## Nucleobindin 2 (NUCB2), Equus caballus

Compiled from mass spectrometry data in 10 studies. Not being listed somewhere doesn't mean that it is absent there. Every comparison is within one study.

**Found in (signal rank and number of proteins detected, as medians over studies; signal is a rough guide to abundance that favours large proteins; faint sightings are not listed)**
seminal plasma	rank 39 of 550 (1 study)
endometrium	rank 430 of 2000 (1 study)
myofibroblasts	rank 580 of 3200 (1 study)
yolk sac fluid	rank 290 of 660 (1 study)
synovial fluid	rank 400 of 670 (1 study)
left atrium	rank 1200 of 3100 (3 studies, 1000 to 2700)
superficial digital flexor tendon	rank 1500 of 4600 (1 study)
right atrium	rank 1800 of 3900 (2 studies, 1100 to 2500)
common digital extensor tendon	rank 1800 of 3800 (1 study)
articular cartilage	rank 1700 of 3000 (1 study)
deep digital flexor tendon	rank 1900 of 3900 (1 study)
left ventricle	rank 2300 of 3600 (2 studies, 1400 to 3100)
right ventricle	rank 2800 of 4600 (1 study)